Title: SLC3A2 (Amino acid transporter heavy chain SLC3A2) in Homo sapiens (entries 1 to 296 of 1480)

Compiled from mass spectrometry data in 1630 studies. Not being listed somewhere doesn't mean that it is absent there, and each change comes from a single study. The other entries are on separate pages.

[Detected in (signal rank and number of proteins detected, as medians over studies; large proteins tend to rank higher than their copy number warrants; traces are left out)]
* H292 cells — rank 5 of 1700 (1 study)
* NCI-H292 cells — rank 7 of 2000 (1 study)
* VM-Cub-1 cells — rank 12 of 2400 (1 study)
* induced hepatocytes — rank 22 of 5900 (1 study)
* ACH-3P cells — rank 16 of 2600 (1 study)
* H4 neuroglioma cells — rank 19 of 3500 (1 study)
* hepatocyte-like cells — rank 21 of 3300 (1 study)
* SCaBER cells — rank 30 of 5400 (1 study)
* HGEK-16 gingival keratinocytes — rank 26 of 3100 (1 study)
* HGEK-16 gingival keratinocytes (Homo sapiens with Aggregatibacter aphrophilus with Aggregatibacter actinomycetemcomitans) — rank 29 of 3300 (1 study)
* KYSE-270 cells — rank 46 of 8300 (1 study)
* hepatic progenitor cells — rank 32 of 3400 (1 study)
* SQ20B cells — rank 32 of 3200 (1 study)
* HGEK-16 gingival keratinocytes (Homo sapiens with Aggregatibacter aphrophilus) — rank 33 of 3300 (1 study)
* HGEK-16 gingival keratinocytes (Homo sapiens with Aggregatibacter actinomycetemcomitans) — rank 34 of 3300 (1 study)
* N/TERT-1 keratinocytes — rank 50 of 6900 (1 study)
* H4 cells — rank 44 of 5100 (1 study)
* BT12 cells — rank 30 of 2400 (1 study)
* H1944 cells — rank 32 of 2700 (1 study)
* JHOC-5 cells — rank 53 of 6900 (2 studies, 35 to 71)
* HBLAK cells — rank 33 of 2400 (1 study)
* cultured breast cell line — rank 57 of 6900 (1 study)
* 3D bone model — rank 40 of 3300 (1 study)
* SU.86.86 cells — rank 65 of 7900 (1 study)
* A549 cells (Homo sapiens with Human adenovirus C serotype 5) — rank 57 of 5600 (1 study)
* SCC-25 cells — rank 46 of 3300 (1 study)
* HBEC3-KT cells — rank 55 of 4600 (1 study)
* LM3 cells — rank 64 of 5300 (1 study)
* SCC61 cells — rank 52 of 3300 (1 study)
* SKOV3-IP1 cells — rank 72 of 6300 (1 study)
* HSC-6 cells — rank 55 of 3200 (1 study)
* JSQ-3 cells — rank 56 of 3300 (1 study)
* PEO1 cells — rank 80 of 6300 (1 study)
* UPMD2 cells — rank 57 of 3200 (1 study)
* A549 cells (Homo sapiens with Influenza B virus) — rank 76 of 5300 (1 study)
* A549 cells (Homo sapiens with Influenza A virus) — rank 88 of 7100 (4 studies, 62 to 160)
* BeWo b30 cells — rank 68 of 4000 (1 study)
* UPMM3 cells — rank 63 of 3200 (1 study)
* 92-1 cells — rank 62 of 2900 (1 study)
* ERα-CALUX cells — rank 79 of 4700 (1 study)
* A549-ACE2 cells (Homo sapiens with Severe acute respiratory syndrome-related coronavirus) — rank 87 of 5700 (1 study)
* embryo — rank 40 of 1200 (1 study)
* RERF-LC-KJ cells — rank 67 of 3300 (1 study)
* A549 cells (Homo sapiens with Simian adenovirus Y25 with Severe acute respiratory syndrome coronavirus 2) — rank 94 of 6400 (1 study)
* A549 cells — rank 96 of 6200 (33 studies, middle half 66 to 140)
* HUVEC-CS cells — rank 96 of 5900 (1 study)
* Ishikawa cells — rank 92 of 5400 (2 studies, 57 to 130)
* N/TERT keratinocytes — rank 91 of 4700 (1 study)
* SK-MEL-239 cells — rank 92 of 4700 (1 study)
* A375R cells — rank 100 of 5600 (1 study)
* HPDE cells — rank 70 of 2500 (1 study)
* MCF10A cells — rank 82 of 3400 (11 studies, middle half 58 to 230)
* MNT-1 cells — rank 110 of 5800 (2 studies, 42 to 180)
* UPMM2 cells — rank 87 of 3000 (1 study)
* SCC13 cells — rank 110 of 4400 (1 study)
* OE19 cells — rank 94 of 3200 (1 study)
* PSN1 cells — rank 160 of 8900 (1 study)
* HCC1937 cells — rank 110 of 4100 (1 study)
* A549-hACE2 cells (Homo sapiens with Severe acute respiratory syndrome coronavirus 2) — rank 140 of 6700 (1 study)
* HCC827 cells — rank 120 of 4500 (2 studies, 100 to 140)
* A549-hACE2 cells — rank 150 of 6700 (1 study)
* CaOV3 cells — rank 130 of 5000 (1 study)
* 1411H cells — rank 84 of 2100 (1 study)
* SK-OV-3 cells — rank 120 of 3900 (5 studies, 63 to 340)
* trophoblast stem cells — rank 130 of 5200 (2 studies, 92 to 180)
* EGI-1 cells — rank 150 of 5800 (1 study)
* ChiPS4 cells — rank 120 of 3900 (1 study)
* LS180 cells — rank 200 of 11000 (1 study)
* Caki-1 cells — rank 92 of 2200 (3 studies, 77 to 240)
* MKN45 cells — rank 97 of 2400 (1 study)
* BxPC-3 cells — rank 120 of 3300 (3 studies, 110 to 200)
* MKL-1 cells (Homo sapiens with Merkel cell polyomavirus) — rank 120 of 3900 (1 study)
* pancreatic stellate cells — rank 130 of 4200 (1 study)
* naive pluripotent stem cells — rank 130 of 4300 (1 study)
* LN-229 cells — rank 91 of 2000 (2 studies, 70 to 110)
* A431 cells — rank 160 of 6200 (4 studies, 120 to 360)
* H441 cells — rank 180 of 7600 (3 studies, 130 to 420)
* H1975 cells — rank 120 of 3000 (1 study)
* A549 cells (Homo sapiens with Severe acute respiratory syndrome coronavirus 2) — rank 140 of 4100 (4 studies, 64 to 350)
* iPSC-derived endothelial cells — rank 180 of 6700 (1 study)
* CuFi-5 cells — rank 130 of 3700 (1 study)
* Caco-2 cells (Homo sapiens with Severe acute respiratory syndrome coronavirus 2) — rank 160 of 5100 (4 studies, 87 to 490)
* MelJuSo cells — rank 160 of 5000 (2 studies, 61 to 260)
* NCI-H838 cells — rank 130 of 3100 (1 study)
* A-498 cells — rank 170 of 5300 (2 studies, 89 to 240)
* urothelial cells — rank 200 of 7500 (1 study)
* urothelial tumor cells — rank 140 of 3700 (1 study)
* NCI-H660 cells — rank 220 of 9500 (1 study)
* UMRC-2 cells — rank 110 of 2400 (1 study)
* OVCAR-3 cells — rank 200 of 7300 (3 studies, 63 to 350)
* MDA-MB-415 cells — rank 150 of 4000 (1 study)
* SF188 cells — rank 120 of 2800 (1 study)
* myoblasts (Homo sapiens with Zika virus) — rank 140 of 3300 (1 study)
* SW48 cells — rank 140 of 3400 (1 study)
* A673 cells — rank 190 of 5900 (2 studies, 180 to 200)
* urothelial cells (Homo sapiens with BK polyomavirus) — rank 210 of 7500 (1 study)
* KM12SM cells — rank 200 of 6700 (1 study)
* PNT1A cells — rank 180 of 5300 (1 study)
* HMC3 cells — rank 220 of 8100 (2 studies, 140 to 300)
* A375 cells — rank 190 of 5600 (16 studies, middle half 150 to 460)
* limbal epithelial stem cells — rank 160 of 4100 (1 study)
* A549-ACE2 cells (Homo sapiens with Severe acute respiratory syndrome coronavirus 2) — rank 190 of 5700 (3 studies, 87 to 410)
* epidermal keratinocytes — rank 120 of 2100 (2 studies, 77 to 160)
* Caco-2 cells — rank 170 of 4500 (7 studies, 92 to 1300)
* MCF7-TR cells — rank 92 of 1300 (1 study)
* retinal pigment epithelium — rank 220 of 7100 (1 study)
* NCI-H1650 cells — rank 150 of 3300 (1 study)
* Calu-3 cells — rank 230 of 7400 (2 studies, 160 to 300)
* keratinocytes — rank 170 of 4100 (6 studies, 78 to 420)
* HepAD38 cells — rank 180 of 4400 (1 study)
* WM239A cells — rank 230 of 7200 (1 study)
* LS174T cells — rank 190 of 4700 (2 studies, 93 to 280)
* HCT-15 cells — rank 210 of 5900 (2 studies, 130 to 280)
* HLE-B3 cells — rank 180 of 4600 (1 study)
* patient-derived tumoroids — rank 220 of 6600 (1 study)
* triple-negative breast cancer cells — rank 130 of 2300 (1 study)
* GAMG cells — rank 230 of 7000 (2 studies, 150 to 320)
* A549-ACE2 cells — rank 210 of 5700 (3 studies, 81 to 390)
* iris — rank 150 of 2800 (1 study)
* bladder cancer cell lines — rank 200 of 4900 (1 study)
* BEAS-2B cells — rank 140 of 2500 (3 studies, 96 to 650)
* gastric cancer cell lines — rank 250 of 7500 (1 study)
* SW480 and SW620 cells — rank 180 of 3700 (1 study)
* OECM-1 cells — rank 240 of 6700 (1 study)
* NCI-H1568 cells — rank 250 of 7200 (1 study)
* cervical squamous cell carcinoma cells — rank 230 of 6300 (1 study)
* maternal-fetal contact region — rank 100 of 1200 (1 study)
* BPH1 cells — rank 120 of 1600 (1 study)
* 1321N1 cells — rank 310 of 11000 (1 study)
* iPSC-derived retinal pigment epithelium — rank 260 of 7600 (1 study)
* OV231 cells — rank 260 of 7200 (1 study)
* KM12C cells — rank 250 of 6800 (1 study)
* RCC4 cells — rank 240 of 6300 (1 study)
* HaCaT cells (Homo sapiens with Human alphaherpesvirus 1) — rank 230 of 5800 (1 study)
* OKF6/TERT1 cells — rank 200 of 4100 (1 study)
* glioblastoma stem cells — rank 170 of 2900 (2 studies, 100 to 230)
* C-28/I2 cells — rank 190 of 3800 (1 study)
* bone marrow stromal stem cells — rank 190 of 3700 (1 study)
* urothelial tumoroids — rank 200 of 3800 (1 study)
* Ewing sarcoma cells — rank 270 of 7300 (1 study)
* H460 cells — rank 220 of 4800 (2 studies, 59 to 380)
* LPS141 cells — rank 290 of 8200 (1 study)
* ABC-1 cells — rank 180 of 3300 (1 study)
* differentiated neural progenitor cells — rank 250 of 5900 (1 study)
* DU145 cells — rank 260 of 6200 (2 studies, 200 to 310)
* induced pluripotent stem cells — rank 270 of 7000 (20 studies, middle half 180 to 350)
* SW480 cells — rank 260 of 6500 (9 studies, middle half 160 to 300)
* Calu-3 cells (Homo sapiens with Severe acute respiratory syndrome coronavirus 2) — rank 280 of 7400 (4 studies, 230 to 420)
* SiHa cells — rank 120 of 1400 (1 study)
* HepG2 cells — rank 250 of 5700 (22 studies, middle half 140 to 370)
* HSMM-C3 cells — rank 210 of 4100 (1 study)
* SK-MEL-2 cells — rank 300 of 8000 (1 study)
* U2OS cells — rank 230 of 4800 (20 studies, middle half 200 to 290)
* trophectoderm-like cells — rank 310 of 8600 (1 study)
* SK-MEL-28 cells — rank 280 of 7000 (2 studies, 210 to 360)
* COR-L24 cells — rank 320 of 8500 (1 study)
* pancreatic cancer cells — rank 270 of 6300 (3 studies, 150 to 550)
* epithelial cells — rank 190 of 2900 (1 study)
* intracellular in epithelial cells (Pseudomonas aeruginosa with Homo sapiens) — rank 230 of 4200 (1 study)
* placenta barrier model — rank 300 of 7000 (1 study)
* HSB-2 cells — rank 200 of 3300 (1 study)
* cultured cancer cells — rank 320 of 8300 (1 study)
* iPSC-derived astrocytes (Homo sapiens with JC polyomavirus) — rank 320 of 7600 (1 study)
* Hs 578T cells — rank 270 of 5600 (2 studies, 89 to 460)
* Huh7 cells — rank 300 of 6500 (14 studies, middle half 130 to 400)
* stem cell-derived islets — rank 250 of 4700 (1 study)
* astrocytes — rank 230 of 4000 (3 studies, 180 to 900)
* H1688 cells — rank 170 of 2200 (1 study)
* pancreatic β-like cell spheroids — rank 180 of 2400 (1 study)
* DLD-1 cells — rank 230 of 3800 (9 studies, middle half 220 to 340)
* U251 cells — rank 280 of 5400 (3 studies, 240 to 590)
* HFF-1 cells (Homo sapiens with Human betaherpesvirus 5) — rank 270 of 5100 (1 study)
* MCF7 cells — rank 240 of 4100 (38 studies, middle half 61 to 340)
* hippocampal graft (Homo sapiens with Mus musculus) — rank 330 of 7600 (1 study)
* AC16 cells — rank 310 of 6500 (2 studies, 260 to 350)
* HMy2.C1R cells — rank 340 of 7700 (1 study)
* iPSC-derived myoblasts — rank 290 of 5700 (1 study)
* KMS-34 cells — rank 260 of 4700 (1 study)
* LS1034 cells — rank 340 of 7900 (1 study)
* SNU-C5 cells (Homo sapiens with Escherichia coli) — rank 370 of 9100 (1 study)
* Ramos cells — rank 260 of 4500 (5 studies, 160 to 490)
* entorhinal cortex — rank 270 of 4800 (1 study)
* premotor cortex — rank 240 of 3700 (1 study)
* SiHa cells (Homo sapiens with Human papillomavirus type 16) — rank 250 of 3900 (1 study)
* HaCaT cells — rank 180 of 2200 (10 studies, middle half 110 to 300)
* substantia nigra — rank 220 of 3200 (4 studies, 180 to 490)
* bone marrow mesenchymal stromal cells — rank 280 of 4800 (2 studies, 230 to 330)
* iPSC-derived cardiomyocyte differentiation culture — rank 260 of 4400 (1 study)
* Hs 766T cells — rank 200 of 2400 (2 studies, 160 to 230)
* OMM2.3 cells — rank 230 of 3300 (1 study)
* SNU-C5 cells — rank 360 of 8000 (1 study)
* SW1463 cells — rank 380 of 8600 (1 study)
* embryonic stem cells — rank 340 of 7100 (6 studies, 130 to 1000)
* Caki-2 cells — rank 190 of 2100 (2 studies, 140 to 240)
* MOLT-16 cells — rank 240 of 3400 (1 study)
* stem cell-derived cerebral organoids — rank 310 of 5600 (1 study)
* CA1 region of hippocampus — rank 300 of 5300 (1 study)
* Huh7 cells (Homo sapiens with SARS coronavirus) — rank 340 of 6500 (1 study)
* brain — rank 260 of 3800 (5 studies, 77 to 720)
* dentate gyrus — rank 290 of 4900 (1 study)
* 22Rv1 cells — rank 300 of 5100 (9 studies, middle half 200 to 410)
* NCH82 cells — rank 220 of 2600 (1 study)
* RMG-1 cells — rank 220 of 2500 (1 study)
* WM-266-4 cells — rank 220 of 2500 (1 study)
* HFE145 cells — rank 210 of 2400 (1 study)
* SUIT-2 cells — rank 210 of 2300 (2 studies, 170 to 250)
* NUGC-4 cells — rank 210 of 2300 (1 study)
* astrocytes (Homo sapiens with Severe acute respiratory syndrome coronavirus 2) — rank 330 of 5600 (1 study)
* fibroblasts (Homo sapiens with human cytomegalovirus) — rank 360 of 6600 (1 study)
* temporal cortex — rank 310 of 4800 (2 studies, 290 to 330)
* MDA-MB-468 cells — rank 330 of 5600 (5 studies, 210 to 700)
* MEL202 R625G-DEG cells — rank 390 of 7900 (1 study)
* hTERT-BJ-5ta fibroblasts — rank 210 of 2300 (1 study)
* SKM-1 cells — rank 340 of 6000 (1 study)
* SeAx cells — rank 260 of 3500 (1 study)
* 451Lu cells — rank 280 of 4000 (1 study)
* HCT116 cells — rank 320 of 5100 (34 studies, middle half 230 to 370)
* perirhinal cortex — rank 310 of 4900 (1 study)
* BE(2)-C cells — rank 330 of 5400 (2 studies, 210 to 460)
* NIH:OVCAR-3 cells — rank 320 of 4900 (1 study)
* 293T cells — rank 330 of 5400 (2 studies, 140 to 520)
* BT-20 cells — rank 350 of 6000 (2 studies, 230 to 470)
* CCRF-CEM cells — rank 270 of 3600 (1 study)
* myoblasts — rank 230 of 2700 (2 studies, 130 to 330)
* HAP1 cells — rank 380 of 7000 (12 studies, middle half 260 to 540)
* JeKo-1 cells — rank 340 of 5500 (1 study)
* hepatic stellate cells — rank 370 of 6400 (1 study)
* pancreatic islets — rank 320 of 4700 (3 studies, 180 to 1100)
* MDA-MB-231-LM2 cells — rank 350 of 5600 (1 study)
* U-87 MG cells — rank 330 of 5200 (4 studies, 170 to 560)
* TT cells — rank 420 of 8100 (1 study)
* HCCLM3 cells — rank 360 of 5800 (1 study)
* RS4;11 cells — rank 360 of 5800 (1 study)
* MFM223 and MDA-MB-231 cells — rank 390 of 6900 (1 study)
* NCI-H1975 cells — rank 350 of 5500 (2 studies, 230 to 460)
* T24 cells — rank 310 of 4400 (4 studies, 86 to 1600)
* KBM-7 cells — rank 410 of 7500 (1 study)
* ECRF24 cells — rank 270 of 3300 (1 study)
* kidney cortex — rank 320 of 4600 (2 studies, 260 to 390)
* Huh7 cells (Homo sapiens with MERS coronavirus) — rank 400 of 6900 (1 study)
* parietal cortex — rank 290 of 3700 (1 study)
* RC-K8 cells — rank 430 of 7800 (1 study)
* T47D cells — rank 320 of 4300 (8 studies, middle half 240 to 400)
* astrocytes (Homo sapiens with Human immunodeficiency virus 1 with Severe acute respiratory syndrome coronavirus 2) — rank 360 of 5600 (1 study)
* iPSC-derived cardiac cells — rank 400 of 6800 (1 study)
* IMR-90 cells — rank 420 of 7500 (1 study)
* HFFF-TERT fibroblasts (Homo sapiens with human cytomegalovirus) — rank 370 of 5800 (1 study)
* SW620 cells — rank 350 of 5000 (6 studies, 110 to 470)
* fibroblasts (Homo sapiens with Human betaherpesvirus 5) — rank 410 of 6900 (1 study)
* kidney tubulointerstitium — rank 410 of 6800 (1 study)
* MV4-11 cells — rank 410 of 6700 (5 studies, 340 to 1000)
* hTERT RPE-1 cells — rank 420 of 7100 (3 studies, 370 to 1100)
* Panc-1 cells — rank 370 of 5600 (8 studies, middle half 320 to 590)
* breast cell lines — rank 240 of 2300 (1 study)
* gingival epithelial cells — rank 170 of 1100 (1 study)
* HEL92.1.7 cells — rank 380 of 5800 (1 study)
* NB1 cells — rank 460 of 8300 (2 studies, 320 to 600)
* gingival fibroblasts (Homo sapiens with Human alphaherpesvirus 1) — rank 360 of 5200 (1 study)
* prostate cancer cells — rank 340 of 4500 (4 studies, 32 to 560)
* KG-1a cells — rank 390 of 6000 (1 study)
* Patu-T cells — rank 270 of 2800 (1 study)
* SK-BR-3 cells — rank 380 of 5600 (3 studies, 380 to 510)
* skin-derived mast cells — rank 330 of 4100 (1 study)
* A1847 cells — rank 340 of 4400 (1 study)
* pancreatic cancer cell lines — rank 310 of 3500 (1 study)
* cerebral cortex — rank 350 of 4600 (6 studies, 220 to 590)
* SUIT-2.028 cells — rank 220 of 1700 (1 study)
* SU-DIPGXIII cells — rank 270 of 2600 (1 study)
* CD4+ CAR-T cells — rank 380 of 5100 (1 study)
* LN-18 cells — rank 250 of 2300 (1 study)
* SW1710 cells — rank 270 of 2500 (1 study)
* glioblastoma tumor — rank 300 of 3100 (1 study)
* DKFZ-BT40 cells — rank 400 of 5600 (1 study)
* temporal lobe — rank 330 of 3800 (1 study)
* SUM159PT cells — rank 400 of 5600 (6 studies, 75 to 800)
* KG-1 cells — rank 420 of 6000 (1 study)
* QH cells — rank 320 of 3500 (1 study)
* cholangiocytes — rank 470 of 7500 (1 study)
* occipital cortex — rank 340 of 3800 (1 study)
* iPS cells — rank 320 of 3400 (5 studies, 250 to 330)
* ReN-derived astrocytes — rank 260 of 2300 (1 study)
* CD8+ CAR-T cells — rank 440 of 6400 (1 study)
* giant cell tumor of bone cells — rank 460 of 7000 (1 study)
* lentoid bodies — rank 520 of 8700 (1 study)
* HT-29 cells — rank 470 of 7100 (6 studies, 300 to 1600)
* osteosarcoma cells — rank 470 of 7100 (1 study)
* KM12L4a cells — rank 420 of 5600 (1 study)
* THP-1 cells (Homo sapiens with Mycobacterium marinum) — rank 310 of 3100 (1 study)
* MIA PaCa-2 cells — rank 400 of 5100 (13 studies, middle half 340 to 750)
* pluripotent stem cells — rank 420 of 5600 (1 study)
* prefrontal cortex — rank 400 of 5000 (2 studies, 260 to 540)
* placental villi — rank 320 of 3200 (1 study)
* NCI-H23 cells — rank 420 of 5400 (2 studies, 290 to 550)
* blastocyst — rank 430 of 5800 (1 study)
* SK-N-BE(2) cells (Homo sapiens with Human alphaherpesvirus 3) — rank 430 of 5600 (1 study)
* cortical organoids — rank 400 of 4800 (5 studies, 260 to 660)